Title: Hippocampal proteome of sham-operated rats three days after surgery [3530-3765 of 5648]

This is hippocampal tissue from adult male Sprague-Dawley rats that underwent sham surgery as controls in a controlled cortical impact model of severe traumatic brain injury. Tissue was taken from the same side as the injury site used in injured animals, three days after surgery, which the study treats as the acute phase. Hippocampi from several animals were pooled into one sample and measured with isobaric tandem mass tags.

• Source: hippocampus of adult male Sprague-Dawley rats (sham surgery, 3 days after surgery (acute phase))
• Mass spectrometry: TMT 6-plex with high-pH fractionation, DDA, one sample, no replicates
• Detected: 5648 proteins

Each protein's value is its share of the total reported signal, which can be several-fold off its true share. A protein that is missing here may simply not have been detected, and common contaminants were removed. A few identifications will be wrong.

3530. Netrin-G1 (Ntng1): 40 ppm
3531. Xrcc4: 40 ppm
3532. Protocadherin-8 (Pcdh8): 40 ppm
3533. Ubiquinol-cytochrome-c reductase complex assembly factor 2 (Uqcc2): 40 ppm
3534. Proteasome activator complex subunit 2 (Psme2): 40 ppm
3535. Paralemmin 3 (Palm3): 40 ppm
3536. cAMP-regulated phosphoprotein 19 (Arpp19): 40 ppm
3537. phosphatidylinositol-3,5-bisphosphate 3-phosphatase (Mtmr1): 40 ppm
3538. Serine/threonine-protein phosphatase (Ppp3cc): 40 ppm
3539. DNA ligase (Lig3): 40 ppm
3540. Fibroblast growth factor receptor (Fgfr2): 40 ppm
3541. Amidophosphoribosyltransferase (Ppat): 40 ppm
3542. Tubgcp2: 40 ppm
3543. Protein MEMO1 (Memo1): 40 ppm
3544. tRNA (guanine(26)-N(2))-dimethyltransferase (Trmt1): 40 ppm
3545. ATP-binding cassette sub-family F member 1 (Abcf1): 40 ppm
3546. GTP-binding protein REM 2 (Rem2): 40 ppm
3547. Mannose-6-phosphate isomerase (Mpi): 40 ppm
3548. Ectonucleoside triphosphate diphosphohydrolase 1 (Entpd1): 40 ppm
3549. Zinc finger FYVE domain-containing protein (Zfyve9): 40 ppm
3550. Atypical kinase COQ8B, mitochondrial (Coq8b): 40 ppm
3551. ATP synthase subunit s, mitochondrial (Dmac2l): 40 ppm
3552. NADH:ubiquinone oxidoreductase complex assembly factor 2 (Ndufaf2): 40 ppm
3553. Torsin-1A-interacting protein 2 (Tor1aip2): 40 ppm
3554. Aminopeptidase N (Anpep): 40 ppm
3555. Serine/threonine-protein phosphatase 2A 56 kDa regulatory subunit (Ppp2r5a): 40 ppm
3556. Interferon regulatory factor 2 binding protein 1 (Irf2bp1): 39 ppm
3557. Metalloproteinase inhibitor 2 (Timp2): 39 ppm
3558. Taxilin alpha (Txlna): 39 ppm
3559. Oligophrenin-1 (Ophn1): 39 ppm
3560. UBX domain-containing protein 6 (Ubxn6): 39 ppm
3561. Ubiquitin-like modifier-activating enzyme ATG7 (Atg7): 39 ppm
3562. Enoyl-CoA delta isomerase 1, mitochondrial (Eci1): 39 ppm
3563. H1.3 linker histone, cluster member (H4f3): 39 ppm
3564. Serine/threonine-protein kinase Nek7 (Nek7): 39 ppm
3565. GLI pathogenesis-related 2 (Glipr2): 39 ppm
3566. E3 ubiquitin-protein ligase (Ubr2): 39 ppm
3567. Cfh: 39 ppm
3568. Transmembrane and ubiquitin-like domain-containing protein 1 (Tmub1): 39 ppm
3569. DDB1- and CUL4-associated factor 6 (Dcaf6): 39 ppm
3570. Phosphatidylinositol-3,5-bisphosphate 3-phosphatase MTMR3 (Mtmr3): 39 ppm
3571. Ubiquitin-associated protein 2 (Ubap2): 39 ppm
3572. 7-methylguanosine phosphate-specific 5'-nucleotidase (Nt5c3b): 39 ppm
3573. Polyadenylate-binding protein 2 (Pabpn1): 39 ppm
3574. Metal transporter (Cnnm3): 39 ppm
3575. Myl6b: 39 ppm
3576. Crk-like protein (Crkl): 39 ppm
3577. GATA zinc finger domain containing 2B (Gatad2b): 39 ppm
3578. RAB24, member RAS oncogene family (Rab24): 39 ppm
3579. VPS39 subunit of HOPS complex (Vps39): 39 ppm
3580. Fibrinogen alpha chain (Fga): 39 ppm
3581. GRIP and coiled-coil domain-containing protein 1 (Gcc1): 39 ppm
3582. Phospholipid-transporting ATPase ABCA3 (Abca3): 39 ppm
3583. Selenoprotein W (Selenow): 39 ppm
3584. Zinc finger protein 512 (Zfp512): 39 ppm
3585. Methylosome protein WDR77 (Wdr77): 39 ppm
3586. GM2 activator protein (Gm2a): 39 ppm
3587. MYG1 exonuclease (Myg1): 38 ppm
3588. Fam91a1 protein (Fam91a1): 38 ppm
3589. Selenoprotein O (Selenoo): 38 ppm
3590. ADP-ribosylation factor-binding protein GGA3 (Gga3): 38 ppm
3591. Protein phosphatase 1F (Ppm1f): 38 ppm
3592. Peroxisomal ATPase PEX1 (Pex1): 38 ppm
3593. Small ribosomal subunit protein uS15m (Mrps15): 38 ppm
3594. Acireductone dioxygenase (Adi1): 38 ppm
3595. Trans-Golgi network integral membrane protein TGN38 (Ttgn1): 38 ppm
3596. RALBP1 associated Eps domain containing 2 (Reps2): 38 ppm
3597. Thiopurine S-methyltransferase (Tpmt): 38 ppm
3598. Guided entry of tail-anchored proteins factor 1 (Get1): 38 ppm
3599. TLE family member 5 (Tle5): 38 ppm
3600. Glutamate receptor ionotropic, kainate 2 (Grik2): 38 ppm
3601. Phosphatidylinositol-specific phospholipase C, X domain containing 2 (Plcxd2): 38 ppm
3602. FERRY endosomal RAB5 effector complex subunit 3 (Ferry3): 38 ppm
3603. ATP synthase mitochondrial F1 complex assembly factor 1 (Atpaf1): 38 ppm
3604. RUS family member 1 (Rusf1): 38 ppm
3605. Human immunodeficiency virus type I enhancer-binding protein 2 homolog (Hivep2): 38 ppm
3606. Nestin (Nes): 38 ppm
3607. Ninjurin-2 (Ninj2): 38 ppm
3608. Argininosuccinate synthase (Ass1): 38 ppm
3609. YTH domain-containing family protein (Ythdf1): 38 ppm
3610. 40-kDa huntingtin-associated protein (F8a1): 38 ppm
3611. GDNF family receptor alpha-1 (Gfra1): 38 ppm
3612. Glutamate receptor ionotropic, delta-1 (Grid1): 38 ppm
3613. Sodium/hydrogen exchanger (Slc9a7): 38 ppm
3614. BICD cargo adaptor 1 (Bicd1): 38 ppm
3615. 3-phosphoinositide-dependent protein kinase 1 (Pdpk1): 38 ppm
3616. Intraflagellar transport protein 140 homolog (Ift140): 38 ppm
3617. Serine hydroxymethyltransferase (Shmt1): 38 ppm
3618. Protein kinase C and casein kinase substrate in neurons 3 (Pacsin3): 38 ppm
3619. Ferrochelatase (Fech): 38 ppm
3620. Unconventional myosin-IXb (Myo9b): 37 ppm
3621. ATP synthase mitochondrial F1 complex assembly factor 2 (Atpaf2): 37 ppm
3622. Cytoplasmic polyadenylation element binding protein 4 (Cpeb4): 37 ppm
3623. Lactadherin (Mfge8): 37 ppm
3624. Serine/threonine-protein kinase STK11 (Stk11): 37 ppm
3625. Ythdc2: 37 ppm
3626. Conserved oligomeric Golgi complex subunit 4 (Cog4): 37 ppm
3627. Serine protease inhibitor A3K (Serpina3k): 37 ppm
3628. Arginyl-tRNA--protein transferase 1 (Ate1): 37 ppm
3629. Gprin3: 37 ppm
3630. Bcs1l: 37 ppm
3631. Vesicle-associated membrane protein 4 (Vamp4): 37 ppm
3632. Calcium-regulated heat stable protein 1 (Carhsp1): 37 ppm
3633. Signal recognition particle receptor subunit alpha (Srpra): 37 ppm
3634. Deoxyguanosine kinase (Dguok): 37 ppm
3635. Programmed cell death protein 4 (Pdcd4): 37 ppm
3636. UDP-glucose 4-epimerase (Gale): 37 ppm
3637. Protein canopy homolog 3 (Cnpy3): 37 ppm
3638. LETM1 domain containing 1 (Letmd1): 37 ppm
3639. Armadillo repeat-containing protein 10 (Armc10): 37 ppm
3640. MAM domain-containing glycosylphosphatidylinositol anchor protein 2 (Mdga2): 37 ppm
3641. Integral membrane protein 2C (Itm2c): 37 ppm
3642. Anaphase-promoting complex subunit CDC26 (Cdc26): 37 ppm
3643. Vitamin K epoxide reductase complex subunit 1-like protein 1 (Vkorc1l1): 37 ppm
3644. Ribonuclease 4 (Rnase4): 37 ppm
3645. RNA polymerase II subunit D (Polr2d): 37 ppm
3646. ADP-ribose pyrophosphatase, mitochondrial (Nudt9): 37 ppm
3647. Plexin domain containing 2 (Plxdc2): 37 ppm
3648. Contactin associated protein family member 4 (Cntnap4): 37 ppm
3649. Baz1b: 37 ppm
3650. Serpinb9: 37 ppm
3651. Small COPII coat GTPase SAR1B (Sar1b): 37 ppm
3652. Cytochrome c oxidase assembly protein COX16 homolog, mitochondrial (Cox16): 37 ppm
3653. Guanine nucleotide-binding protein G(olf) subunit alpha (Gnal): 37 ppm
3654. RNA polymerase II-associated factor 1 homolog (Paf1): 37 ppm
3655. Fibroblast growth factor acidic intracellular binding protein (Fibp): 37 ppm
3656. Serine hydrolase RBBP9 (Rbbp9): 37 ppm
3657. Pleckstrin homology domain containing A5 (Plekha5): 37 ppm
3658. Small G protein signaling modulator 3 (Sgsm3): 37 ppm
3659. Synaptic vesicle 2-related protein (Svop): 37 ppm
3660. Family with sequence similarity 171, member A1 (Fam171a1): 36 ppm
3661. Epithelial discoidin domain-containing receptor 1 (Ddr1): 36 ppm
3662. SLIT and NTRK-like family, member 2 (Slitrk2): 36 ppm
3663. Tumor suppressor candidate 3 (Tusc3): 36 ppm
3664. Transcription elongation factor A like 5 (Tceal5): 36 ppm
3665. Phosphatidylcholine transfer protein (Stard7): 36 ppm
3666. Nipsnap homolog 3A (C. elegans) (Nipsnap3b): 36 ppm
3667. Anaphase-promoting complex subunit 2 (Anapc2): 36 ppm
3668. Zyxin (Zyx): 36 ppm
3669. Sorting nexin 29 (Snx29): 36 ppm
3670. Etoposide-induced protein 2.4 homolog (Ei24): 36 ppm
3671. Acyl-CoA-binding domain-containing protein 5 (Acbd5): 36 ppm
3672. Tetraspanin (Tspan8): 36 ppm
3673. Alpha-galactosidase (Gla): 36 ppm
3674. Dcaf7: 36 ppm
3675. Dephospho-CoA kinase domain-containing protein (Dcakd): 36 ppm
3676. Eukaryotic translation initiation factor 6 (Eif6): 36 ppm
3677. Platelet-activating factor acetylhydrolase IB subunit alpha2 (Pafah1b2): 36 ppm
3678. Proline rich 36 (Prr36): 36 ppm
3679. Geranylgeranyl transferase type-1 subunit beta (Pggt1b): 36 ppm
3680. Cleavage and polyadenylation specificity factor subunit 7 (Cpsf7): 36 ppm
3681. Tudor domain-containing protein 7 (Tdrd7): 36 ppm
3682. Afamin (Afm): 36 ppm
3683. DOP1 leucine zipper like protein B (Dop1b): 36 ppm
3684. Large ribosomal subunit protein mL39 (Mrpl39): 36 ppm
3685. Phospholipase D2 (Pld2): 36 ppm
3686. RUN domain-containing protein 3A (Rundc3a): 36 ppm
3687. Ras-related protein Ral-B (Ralb): 36 ppm
3688. Thioredoxin domain-containing protein 12 (Txndc12): 36 ppm
3689. Phosphatidylinositol 3,4,5-trisphosphate 3-phosphatase and dual-specificity protein phosphatase PTEN (Pten): 36 ppm
3690. F-box only protein 6 (Fbxo6): 36 ppm
3691. Tyrosine-protein kinase Lyn (Lyn): 36 ppm
3692. Volume-regulated anion channel subunit LRRC8C (Lrrc8c): 36 ppm
3693. Coiled-coil domain containing 85A (Ccdc85a): 36 ppm
3694. Ras-related protein Rab-8A (Rab8a): 36 ppm
3695. Protocadherin 7, isoform CRA_b (Pcdh7): 36 ppm
3696. Plexin-A2 (Plxna2): 35 ppm
3697. Disabled homolog 2-interacting protein (Dab2ip): 35 ppm
3698. Ankyrin repeat domain 28 (Ankrd28): 35 ppm
3699. FHF complex subunit HOOK interacting protein 2A (Fhip2a): 35 ppm
3700. Parvin, beta (Parvb): 35 ppm
3701. Structural maintenance of chromosomes protein (Smc4): 35 ppm
3702. Succinate dehydrogenase cytochrome b560 subunit, mitochondrial (Sdhc): 35 ppm
3703. Deoxynucleoside triphosphate triphosphohydrolase SAMHD1 (Samhd1): 35 ppm
3704. Exportin-5 (Xpo5): 35 ppm
3705. Acyl-CoA thioesterase 13 (Acot13): 35 ppm
3706. Alpha-2-HS-glycoprotein (Ahsg): 35 ppm
3707. Transmembrane protein 121B (Tmem121b): 35 ppm
3708. Metallothionein-2 (Mt2): 35 ppm
3709. Ras suppressor protein 1 (Rsu1): 35 ppm
3710. Merlin (Nf2): 35 ppm
3711. UV radiation resistance associated (Uvrag): 35 ppm
3712. DCN1-like protein (Dcun1d1): 35 ppm
3713. Adenylate cyclase type 2 (Adcy2): 35 ppm
3714. Guanosine-3',5'-bis(diphosphate) 3'-pyrophosphohydrolase MESH1 (Hddc3): 35 ppm
3715. Ferritin heavy chain (Fth1): 35 ppm
3716. Nuclear pore complex protein Nup155 (Nup155): 35 ppm
3717. Mitochondrial uncoupling protein 4 (Slc25a27): 35 ppm
3718. Microfibrillar-associated protein 1A (Mfap1a): 35 ppm
3719. (3R)-3-hydroxyacyl-CoA dehydrogenase (Hsd17b8): 35 ppm
3720. Y-box-binding protein 1 (Ybx1): 35 ppm
3721. Nucleoporin 214 (Nup214): 35 ppm
3722. Small nuclear ribonucleoprotein Sm D3 (Snrpd3): 35 ppm
3723. Valine--tRNA ligase, mitochondrial (Vars2): 35 ppm
3724. DnaJ homolog subfamily C member 16 (Dnajc16): 35 ppm
3725. Charged multivesicular body protein 2B (Chmp2b): 35 ppm
3726. Golgin subfamily A member 7 (Golga7): 35 ppm
3727. Nuclear pore glycoprotein p62 (Nup62): 35 ppm
3728. Vesicle-associated membrane protein 8 (Vamp8): 35 ppm
3729. La ribonucleoprotein 4B (Larp4b): 35 ppm
3730. Serine/threonine-protein phosphatase 4 catalytic subunit (Ppp4c): 35 ppm
3731. Cathepsin F (Ctsf): 35 ppm
3732. Galectin-3 (Lgals3): 35 ppm
3733. Tetratricopeptide repeat protein 39B (Ttc39b): 35 ppm
3734. Large ribosomal subunit protein mL38 (Mrpl38): 34 ppm
3735. Renin receptor (Atp6ap2): 34 ppm
3736. Sodium/iodide cotransporter (Slc5a5): 34 ppm
3737. Procathepsin L (Ctsl): 34 ppm
3738. Tmed8: 34 ppm
3739. Protein ERGIC-53 (Lman1): 34 ppm
3740. N-acetylaspartate synthetase (Nat8l): 34 ppm
3741. Na(+)/H(+) exchange regulatory cofactor NHE-RF2 (Nherf2): 34 ppm
3742. Galactose mutarotase (Galm): 34 ppm
3743. U4/U6 small nuclear ribonucleoprotein Prp4 (Prpf4): 34 ppm
3744. Rho guanine nucleotide exchange factor 6 (Arhgef6): 34 ppm
3745. YLP motif-containing protein 1 (Ylpm1): 34 ppm
3746. Arf-GAP with coiled-coil, ANK repeat and PH domain-containing protein (Acap3): 34 ppm
3747. Zinc fingers and homeoboxes protein 2 (Zhx2): 34 ppm
3748. Neuronal migration protein doublecortin (Dcx): 34 ppm
3749. Centrin 2 (Cetn2): 34 ppm
3750. Sec61b: 34 ppm
3751. PH domain leucine-rich repeat protein phosphatase 1 (Phlpp1): 34 ppm
3752. Proenkephalin-A (Penk): 34 ppm
3753. E3 ubiquitin-protein ligase makorin-2 (Mkrn2): 34 ppm
3754. TGF-beta-activated kinase 1 and MAP3K7-binding protein 1 (Tab1): 34 ppm
3755. Tyrosine--tRNA ligase, mitochondrial (Yars2): 34 ppm
3756. WD repeat-containing protein 91 (Wdr91): 34 ppm
3757. Mitochondrial ribosomal protein S22 (Mrps22): 34 ppm
3758. Coiled-coil domain-containing protein 141 (Ccdc141): 34 ppm
3759. RAP1 GTPase activating protein 2 (Rap1gap2): 34 ppm
3760. Serine/arginine-rich splicing factor 5 (Srsf5): 34 ppm
3761. CDC16 cell division cycle 16 homolog (S. cerevisiae) (Cdc16): 34 ppm
3762. COMM domain containing 4 (Commd4): 34 ppm
3763. Breakpoint cluster region protein (Bcr): 34 ppm
3764. BolA-like protein 1 (Bola1): 34 ppm
3765. Tensin 1 (Tns1): 34 ppm